Skeletal muscle proteome of aged male mice after injection of young-plasma small extracellular vesicles

Aged male C57BL/6J mice (21 months) were given seven intravenous doses over two weeks of either PBS or small extracellular vesicles purified from the plasma of 2-month-old male mice. These vesicles carry microRNA cargo that the study links to higher PGC-1α, the transcriptional coactivator that drives mitochondrial biogenesis. Skeletal muscle from both groups was analysed with iTRAQ 8-plex labelling.

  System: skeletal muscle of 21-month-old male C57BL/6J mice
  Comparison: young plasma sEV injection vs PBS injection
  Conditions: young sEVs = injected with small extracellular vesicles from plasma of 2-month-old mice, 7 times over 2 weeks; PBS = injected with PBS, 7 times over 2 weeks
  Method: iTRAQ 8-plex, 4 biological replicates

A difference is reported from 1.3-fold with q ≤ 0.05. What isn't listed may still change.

Of 1407 proteins tested, none was higher and 1 lower in “young sEVs” than in “PBS”.

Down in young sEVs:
Nucleoprotein TPR (Tpr) [F6ZDS4]: 2.7x.

TPR, a large coiled-coil protein of the nuclear pore basket, is lower after vesicle treatment.